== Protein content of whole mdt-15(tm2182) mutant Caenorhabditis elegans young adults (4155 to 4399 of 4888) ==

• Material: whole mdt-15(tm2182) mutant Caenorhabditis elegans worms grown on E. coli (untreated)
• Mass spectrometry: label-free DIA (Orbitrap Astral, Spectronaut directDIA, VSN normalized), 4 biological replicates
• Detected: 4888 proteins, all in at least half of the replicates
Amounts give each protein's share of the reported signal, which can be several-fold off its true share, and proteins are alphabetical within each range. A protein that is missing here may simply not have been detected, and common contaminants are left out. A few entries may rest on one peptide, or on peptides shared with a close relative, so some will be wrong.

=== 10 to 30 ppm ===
{"Symbol": "acp-5", "Description": "ACid Phosphatase family"}
{"Symbol": "adal-1", "Description": "Adenosine deaminase-like protein"}
{"Symbol": "alkb-1", "Description": "Fe2OG dioxygenase domain-containing protein"}
{"Symbol": "anat-1", "Description": "N-acetyltransferase domain-containing protein"}
{"Symbol": "arle-14", "Description": "ARF7 effector protein C-terminal domain-containing protein"}
{"Symbol": "arr-1", "Description": "Beta-arrestin arr-1"}
{"Symbol": "atg-16.1", "Description": "Autophagic-related protein 16.1"}
{"Symbol": "ath-1", "Description": "palmitoyl-protein hydrolase"}
{"Symbol": "B0041.8", "Description": "Plus3 domain-containing protein"}
{"Symbol": "B0303.11", "Description": "Solute carrier family 12 protein B0303.11"}
{"Symbol": "best-14", "Description": "Bestrophin homolog 14"}
{"Symbol": "C02C2.6", "Description": "TIP41-like protein"}
{"Symbol": "C05C8.7", "Description": "mannose-6-phosphate isomerase"}
{"Symbol": "C05D11.5", "Description": "Putative hydroxypyruvate isomerase"}
{"Symbol": "C09G9.1", "Description": "Rhomboid domain-containing protein"}
{"Symbol": "C14B9.8", "Description": "Probable phosphorylase b kinase regulatory subunit alpha"}
{"Symbol": "C14H10.3", "Description": "Pyridoxal-dependent decarboxylase domain-containing protein 1"}
{"Symbol": "C15B12.1", "Description": "Putative sarcosine oxidase"}
{"Symbol": "C15B12.4", "Description": "Autotransporter domain-containing protein"}
{"Symbol": "C15C6.1", "Description": "Uncharacterized protein"}
{"Symbol": "C34D4.4", "Description": "Uncharacterized Golgi apparatus membrane protein-like protein C34D4.4"}
{"Symbol": "C50F4.1", "Description": "CHK kinase-like domain-containing protein"}
{"Symbol": "C53A3.4", "Description": "YDG domain-containing protein"}
{"Symbol": "cah-5", "Description": "Putative carbonic anhydrase 5"}
{"Symbol": "catp-8", "Description": "Probable manganese-transporting ATPase catp-8"}
{"Symbol": "cbp-1", "Description": "Protein cbp-1"}
{"Symbol": "cdc-25.1", "Description": "M-phase inducer phosphatase cdc-25.1"}
{"Symbol": "cdk-12", "Description": "Cyclin-dependent kinase 12"}
{"Symbol": "ceh-38", "Description": "Homeobox protein ceh-38"}
{"Symbol": "cel-1", "Description": "mRNA-capping enzyme"}
{"Symbol": "CELE_E04F6.4", "Description": "PLD phosphodiesterase domain-containing protein"}
{"Symbol": "CELE_F15E6.6", "Description": "Xanthine dehydrogenase"}
{"Symbol": "CELE_F19C7.2", "Description": "Serine protease K12H4.7"}
{"Symbol": "CELE_F21C10.9", "Description": "N-acetyltransferase domain-containing protein"}
{"Symbol": "CELE_F22F4.5", "Description": "DUF4265 domain-containing protein"}
{"Symbol": "CELE_F25E5.5", "Description": "FBA_2 domain-containing protein"}
{"Symbol": "CELE_F28C6.8", "Description": "TYR_PHOSPHATASE_2 domain-containing protein"}
{"Symbol": "CELE_F33A8.4", "Description": "CTCHY-type domain-containing protein"}
{"Symbol": "CELE_F33G12.7", "Description": "Uncharacterized protein"}
{"Symbol": "CELE_F33H1.4", "Description": "C2H2-type domain-containing protein"}
{"Symbol": "CELE_F35G12.7", "Description": "Divalent-cation tolerance protein CutA"}
{"Symbol": "CELE_F41E6.5", "Description": "FMN hydroxy acid dehydrogenase domain-containing protein"}
{"Symbol": "CELE_F41H10.4", "Description": "GRIP domain-containing protein"}
{"Symbol": "CELE_F42G10.1", "Description": "Peptidase_M13 domain-containing protein"}
{"Symbol": "CELE_F46B6.6", "Description": "Tr-type G domain-containing protein"}
{"Symbol": "CELE_F47B7.2", "Description": "Sulfhydryl oxidase"}
{"Symbol": "CELE_F52D2.7", "Description": "Uncharacterized protein"}
{"Symbol": "CELE_F54E7.9", "Description": "N-terminal methionine N(alpha)-acetyltransferase NatE"}
{"Symbol": "CELE_F55A11.6", "Description": "GST C-terminal domain-containing protein"}
{"Symbol": "CELE_F56A8.9", "Description": "CAB39 protein"}
{"Symbol": "CELE_H06H21.11", "Description": "Uncharacterized protein"}
{"Symbol": "CELE_H43E16.1", "Description": "VWFA domain-containing protein"}
{"Symbol": "CELE_K03B4.2", "Description": "HUN domain-containing protein"}
{"Symbol": "CELE_K09G1.1", "Description": "MARVEL domain-containing protein"}
{"Symbol": "CELE_K12D12.5", "Description": "RNase H domain-containing protein"}
{"Symbol": "CELE_K12H6.9", "Description": "Secreted protein"}
{"Symbol": "CELE_R02C2.7", "Description": "DUF4440 domain-containing protein"}
{"Symbol": "CELE_T03F7.7", "Description": "CRAL-TRIO domain-containing protein"}
{"Symbol": "CELE_T04F3.4", "Description": "EF-hand domain-containing protein"}
{"Symbol": "CELE_T10H9.8", "Description": "EF-hand domain-containing protein"}
{"Symbol": "CELE_T14B4.3", "Description": "VWFA domain-containing protein"}
{"Symbol": "CELE_T21B6.3", "Description": "Apple domain-containing protein"}
{"Symbol": "CELE_T21C9.6", "Description": "Phosphoenolpyruvate synthase"}
{"Symbol": "CELE_T23G7.3", "Description": "G-patch domain-containing protein"}
{"Symbol": "CELE_T24B8.7", "Description": "UBA domain-containing protein"}
{"Symbol": "CELE_T26A5.8", "Description": "DNA polymerase epsilon subunit 3"}
{"Symbol": "CELE_W03C9.2", "Description": "Uncharacterized protein"}
{"Symbol": "CELE_Y105E8A.2", "Description": "Endoplasmic reticulum lectin 1"}
{"Symbol": "CELE_Y14H12B.2", "Description": "SPK domain-containing protein"}
{"Symbol": "CELE_Y17G9B.5", "Description": "Evolutionarily conserved signaling intermediate in Toll pathway, mitochondrial"}
{"Symbol": "CELE_Y23H5A.2", "Description": "t-SNARE coiled-coil homology domain-containing protein"}
{"Symbol": "CELE_Y23H5B.5", "Description": "U3 small nucleolar RNA-associated protein 15 homolog"}
{"Symbol": "CELE_Y37D8A.25", "Description": "PH domain-containing protein"}
{"Symbol": "CELE_Y39E4B.10", "Description": "NR LBD domain-containing protein"}
{"Symbol": "CELE_Y45G5AM.7", "Description": "Cilia- and flagella-associated protein 157"}
{"Symbol": "CELE_Y48A5A.3", "Description": "Ubiquinol-cytochrome-c reductase complex assembly factor 2"}
{"Symbol": "CELE_Y50D4B.1", "Description": "PB1 domain-containing protein"}
{"Symbol": "CELE_Y50D7A.3", "Description": "phosphorylase kinase"}
{"Symbol": "CELE_Y53G8AR.8", "Description": "Mitochondrial ATP synthase regulatory component factor B"}
{"Symbol": "CELE_Y56A3A.31", "Description": "SOSS complex subunit A homolog"}
{"Symbol": "CELE_Y56A3A.6", "Description": "WH2 domain-containing protein"}
{"Symbol": "CELE_Y62E10A.13", "Description": "Phosphoserine phosphatase"}
{"Symbol": "CELE_Y70G10A.4", "Description": "ATP synthase subunit e, mitochondrial"}
{"Symbol": "CELE_Y71H2AM.3", "Description": "E3 ubiquitin-protein ligase E3D"}
{"Symbol": "CELE_Y75B8A.25", "Description": "RanBD1 domain-containing protein"}
{"Symbol": "CELE_Y87G2A.13", "Description": "Lysosomal cobalamin transporter"}
{"Symbol": "CELE_ZC8.6", "Description": "Phosphatidylinositol 4-kinase type 2"}
{"Symbol": "CELE_ZK1248.11", "Description": "E3 SUMO-protein ligase NSE2"}
{"Symbol": "CELE_ZK524.4", "Description": "Protein kinase domain-containing protein"}
{"Symbol": "chpf-1", "Description": "EF-hand domain-containing protein"}
{"Symbol": "clec-150", "Description": "C-type lectin domain-containing protein"}
{"Symbol": "clec-66", "Description": "C-type lectin domain-containing protein"}
{"Symbol": "col-93", "Description": "Nematode cuticle collagen N-terminal domain-containing protein"}
{"Symbol": "cpsf-1", "Description": "Probable cleavage and polyadenylation specificity factor subunit 1"}
{"Symbol": "crml-1", "Description": "CARMIL pleckstrin homology domain-containing protein"}
{"Symbol": "ctnb-1", "Description": "Beta-catenin-like protein 1 N-terminal domain-containing protein"}
{"Symbol": "cup-14", "Description": "RUN domain-containing protein"}
{"Symbol": "cyk-3", "Description": "Ubiquitin carboxyl-terminal hydrolase cyk-3"}
{"Symbol": "dhs-15", "Description": "DeHydrogenases, Short chain"}
{"Symbol": "dnj-22", "Description": "J domain-containing protein"}
{"Symbol": "dpy-31", "Description": "Zinc metalloproteinase dpy-31"}
{"Symbol": "drap-1", "Description": "Transcription factor CBF/NF-Y/archaeal histone domain-containing protein"}
{"Symbol": "dsbn-1", "Description": "Dysbindin protein homolog"}
{"Symbol": "dxbp-1", "Description": "DNA/RNA-binding protein Kin17 WH-like domain-containing protein"}
{"Symbol": "dyf-2", "Description": "WD repeat-containing protein dyf-2"}
{"Symbol": "dys-1", "Description": "Dystrophin-1"}
{"Symbol": "ensa-1", "Description": "mRNA stability protein"}
{"Symbol": "evl-14", "Description": "Cnd1 domain-containing protein"}
{"Symbol": "F25B5.6", "Description": "Putative folylpolyglutamate synthase"}
{"Symbol": "F26A3.7", "Description": "Uncharacterized protein F26A3.7"}
{"Symbol": "F46F11.1", "Description": "Inositol hexakisphosphate and diphosphoinositol-pentakisphosphate kinase"}
{"Symbol": "far-3", "Description": "Fatty-acid and retinol-binding protein 1"}
{"Symbol": "fat-7", "Description": "Delta(9)-fatty-acid desaturase fat-7"}
{"Symbol": "fli-1", "Description": "Protein flightless-1 homolog"}
{"Symbol": "gad-1", "Description": "Gastrulation defective protein 1"}
{"Symbol": "gbh-1", "Description": "Probable gamma-butyrobetaine dioxygenase"}
{"Symbol": "gcc-2", "Description": "GRIP and coiled-coil domain-containing protein 2"}
{"Symbol": "gcy-28", "Description": "Receptor-type guanylate cyclase gcy-28"}
{"Symbol": "gfi-2", "Description": "ANK_REP_REGION domain-containing protein"}
{"Symbol": "gip-1", "Description": "Gamma-tubulin complex component"}
{"Symbol": "gldi-3", "Description": "Germ layers disorganized gldi-3"}
{"Symbol": "gldi-9", "Description": "Actin interacting protein 3-like C-terminal domain-containing protein"}
{"Symbol": "gldr-2", "Description": "PAP-associated domain-containing protein"}
{"Symbol": "gln-2", "Description": "Probable glutamine synthetase"}
{"Symbol": "gst-12", "Description": "Glutathione S-Transferase"}
{"Symbol": "gtf-2h1", "Description": "BSD domain-containing protein"}
{"Symbol": "haf-2", "Description": "ABC-type antigen peptide transporter"}
{"Symbol": "haf-6", "Description": "ATP-binding cassette sub-family B member 8, mitochondrial"}
{"Symbol": "ham-3", "Description": "SWI/SNF chromatin-remodeling accessory subunit 1"}
{"Symbol": "hex-2", "Description": "beta-N-acetylhexosaminidase"}
{"Symbol": "hid-1", "Description": "HID-1"}
{"Symbol": "him-10", "Description": "Kinetochore protein Nuf2 homolog"}
{"Symbol": "hmt-1", "Description": "Heavy metal tolerance factor 1"}
{"Symbol": "hpo-35", "Description": "PB1 domain-containing protein"}
{"Symbol": "hsf-1", "Description": "Heat shock transcription factor hsf-1"}
{"Symbol": "imb-2", "Description": "Importin N-terminal domain-containing protein"}
{"Symbol": "ina-1", "Description": "Integrin alpha ina-1"}
{"Symbol": "inso-1", "Description": "BTB domain-containing protein"}
{"Symbol": "ints-2", "Description": "INTegrator complex Subunit homolog"}
{"Symbol": "ipla-3", "Description": "phospholipase A2"}
{"Symbol": "itr-1", "Description": "Inositol 1,4,5-trisphosphate receptor itr-1"}
{"Symbol": "kcmf-1", "Description": "E3 ubiquitin-protein ligase kcmf-1"}
{"Symbol": "kin-18", "Description": "Serine/threonine-protein kinase SULU"}
{"Symbol": "klp-15", "Description": "Kinesin motor domain-containing protein"}
{"Symbol": "lact-4", "Description": "Beta-lactamase-related domain-containing protein"}
{"Symbol": "let-363", "Description": "Target of rapamycin homolog"}
{"Symbol": "lgg-3", "Description": "Ubiquitin-like protein atg-12"}
{"Symbol": "lin-66", "Description": "GATA-type domain-containing protein"}
{"Symbol": "lmtr-3", "Description": "Late endosomal/lysosomal adaptor and MAPK and MTOR activator 5"}
{"Symbol": "lpr-4", "Description": "LiPocalin-Related protein"}
{"Symbol": "lpr-5", "Description": "LiPocalin-Related protein"}
{"Symbol": "lys-5", "Description": "Lysozyme-like protein 5"}
{"Symbol": "mau-2", "Description": "Maternal uncoordinated protein 2"}
{"Symbol": "mcu-1", "Description": "Calcium uniporter protein, mitochondrial"}
{"Symbol": "meg-1", "Description": "Protein meg-1"}
{"Symbol": "met-2", "Description": "Histone-lysine N-methyltransferase met-2"}
{"Symbol": "metl-17", "Description": "Methyltransferase-like protein 17, mitochondrial"}
{"Symbol": "mip-2", "Description": "HTH OST-type domain-containing protein"}
{"Symbol": "mlc-6", "Description": "EF-hand domain-containing protein"}
{"Symbol": "mlt-11", "Description": "Papilin"}
{"Symbol": "mmad-1", "Description": "Methylmalonic aciduria and homocystinuria type D homolog, mitochondrial"}
{"Symbol": "mms-19", "Description": "MMS19 nucleotide excision repair protein"}
{"Symbol": "mop-25.1", "Description": "MO25 (MOuse embryo scaffolding Protein) homolog"}
{"Symbol": "mrps-12", "Description": "Small ribosomal subunit protein uS12m"}
{"Symbol": "mutd-1", "Description": "Biogenesis of lysosome-related organelles complex 1 subunit 5"}
{"Symbol": "mxt-1", "Description": "Eukaryotic translation initiation factor 4E-binding protein Mextli homolog"}
{"Symbol": "npp-22", "Description": "Nucleoporin ndc-1"}
{"Symbol": "npp-3", "Description": "Nuclear Pore complex Protein"}
{"Symbol": "nsun-4", "Description": "5-cytosine rRNA methyltransferase nsun-4"}
{"Symbol": "oxa-1", "Description": "Membrane insertase YidC/Oxa/ALB C-terminal domain-containing protein"}
{"Symbol": "par-3", "Description": "Partitioning defective protein 3"}
{"Symbol": "pars-2", "Description": "proline--tRNA ligase"}
{"Symbol": "pcp-1", "Description": "Putative serine protease pcp-1"}
{"Symbol": "pde-6", "Description": "Probable 3',5'-cyclic phosphodiesterase pde-6"}
{"Symbol": "pid-1", "Description": "Protein pid-1"}
{"Symbol": "pitr-1", "Description": "Phosphate transporter"}
{"Symbol": "pkn-1", "Description": "protein kinase C"}
{"Symbol": "pld-1", "Description": "Phospholipase"}
{"Symbol": "pmr-1", "Description": "Calcium-transporting ATPase"}
{"Symbol": "pola-1", "Description": "DNA polymerase"}
{"Symbol": "pqn-51", "Description": "Prion-like-(Q/N-rich)-domain-bearing protein"}
{"Symbol": "pqn-80", "Description": "Hpc2-related domain-containing protein"}
{"Symbol": "pqn-83", "Description": "CX domain-containing protein"}
{"Symbol": "pro-2", "Description": "Nucleolar complex protein 2 homolog"}
{"Symbol": "prp-18", "Description": "Pre-mRNA-splicing factor 18"}
{"Symbol": "prx-1", "Description": "Peroxisomal ATPase PEX1"}
{"Symbol": "qui-1", "Description": "Protein qui-1"}
{"Symbol": "rars-2", "Description": "arginine--tRNA ligase"}
{"Symbol": "rbg-1", "Description": "Rab3 GTPase-activating protein catalytic subunit"}
{"Symbol": "rde-2", "Description": "SH2 domain-containing protein"}
{"Symbol": "rfc-1", "Description": "Replication factor C subunit 1"}
{"Symbol": "rfip-1", "Description": "FIP-RBD domain-containing protein"}
{"Symbol": "rips-1", "Description": "Methyltransferase domain-containing protein"}
{"Symbol": "rme-8", "Description": "Endocytosis protein RME-8"}
{"Symbol": "row-1", "Description": "C2H2-type domain-containing protein"}
{"Symbol": "rpb-10", "Description": "DNA-directed RNA polymerases I, II, and III subunit RPABC5"}
{"Symbol": "rpn-10", "Description": "26S proteasome non-ATPase regulatory subunit 4"}
{"Symbol": "rsy-1", "Description": "Arginine/serine-rich protein PNISR"}
{"Symbol": "rtfo-1", "Description": "RNA polymerase-associated protein RTF1 homolog"}
{"Symbol": "scpl-1", "Description": "CTD small phosphatase-like protein 1"}
{"Symbol": "sde-2", "Description": "Replication stress response regulator SDE2"}
{"Symbol": "sdz-24", "Description": "OB domain-containing protein"}
{"Symbol": "sec-10", "Description": "Exocyst complex component 5"}
{"Symbol": "set-14", "Description": "SET domain-containing protein 14"}
{"Symbol": "set-29", "Description": "SET domain-containing protein"}
{"Symbol": "sir-2.1", "Description": "NAD-dependent protein deacetylase sir-2.1"}
{"Symbol": "skr-16", "Description": "Skp1-related protein"}
{"Symbol": "skr-5", "Description": "Skp1-related protein"}
{"Symbol": "smg-1", "Description": "Serine/threonine-protein kinase smg-1"}
{"Symbol": "smg-8", "Description": "Nonsense-mediated mRNA decay factor SMG8"}
{"Symbol": "smg-9", "Description": "Nonsense-mediated mRNA decay factor SMG9"}
{"Symbol": "smn-1", "Description": "Survival motor neuron protein"}
{"Symbol": "snu-23", "Description": "Putative zinc finger matrin-type protein snu-23"}
{"Symbol": "spe-48", "Description": "UBA domain-containing protein"}
{"Symbol": "spr-5", "Description": "Lysine-specific histone demethylase 1"}
{"Symbol": "srr-4", "Description": "Serpentine Receptor, class R"}
{"Symbol": "ssl-1", "Description": "Helicase ssl-1"}
{"Symbol": "T05G5.5", "Description": "Uncharacterized protein T05G5.5"}
{"Symbol": "tbc-17", "Description": "Rab-GAP TBC domain-containing protein"}
{"Symbol": "tdpt-1", "Description": "5'-tyrosyl-DNA phosphodiesterase"}
{"Symbol": "tofu-5", "Description": "Twenty One u-rna (21U-RNA) biogenesis Fouled Up"}
{"Symbol": "tram-1", "Description": "Translocating chain-associated membrane protein"}
{"Symbol": "trmt-10a", "Description": "tRNA methyltransferase 10 homolog A"}
{"Symbol": "trpp-3", "Description": "Trafficking protein particle complex subunit 3 homolog"}
{"Symbol": "ttc-7", "Description": "Tetratricopeptide repeat protein 7 N-terminal domain-containing protein"}
{"Symbol": "ttll-5", "Description": "Tubulin polyglutamylase ttll-5"}
{"Symbol": "ubr-1", "Description": "E3 ubiquitin-protein ligase ubr-1"}
{"Symbol": "ubr-5", "Description": "E3 ubiquitin-protein ligase UBR5"}
{"Symbol": "ugt-45", "Description": "Glucuronosyltransferase"}
{"Symbol": "unc-16", "Description": "JNK-interacting protein"}
{"Symbol": "unc-61", "Description": "Septin-type G domain-containing protein"}
{"Symbol": "urb-1", "Description": "Nucleolar pre-ribosomal-associated protein 1 C-terminal domain-containing protein"}
{"Symbol": "usp-50", "Description": "ubiquitinyl hydrolase 1"}
{"Symbol": "utp-20", "Description": "DRIM domain-containing protein"}
{"Symbol": "vps-39", "Description": "Vacuolar protein sorting-associated protein 39 homolog"}
{"Symbol": "vps-41", "Description": "Vacuolar protein sorting-associated protein 41 homolog"}
{"Symbol": "wht-5", "Description": "ABC transporter domain-containing protein"}
{"Symbol": "wrn-1", "Description": "ATP-dependent helicase wrn-1"}
{"Symbol": "wsp-1", "Description": "CRIB domain-containing protein"}
{"Symbol": "xnp-1", "Description": "Transcriptional regulator ATRX homolog"}
{"Symbol": "xpb-1", "Description": "General transcription and DNA repair factor IIH helicase/translocase subunit XPB"}
{"Symbol": "xpd-1", "Description": "DNA 5'-3' helicase"}
{"Symbol": "yop-1", "Description": "Receptor expression-enhancing protein"}
{"Symbol": "ZK632.9", "Description": "Uncharacterized protein ZK632.9"}
{"Symbol": "ztf-4", "Description": "RRM domain-containing protein"}